== Monoethylglycinexylidide ==

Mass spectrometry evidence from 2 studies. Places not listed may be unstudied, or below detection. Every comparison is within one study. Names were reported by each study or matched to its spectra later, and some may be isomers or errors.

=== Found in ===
  feces (Homo sapiens)	1 study
  blood plasma (Homo sapiens)	1 study
  feces (microbial community with Homo sapiens)	1 study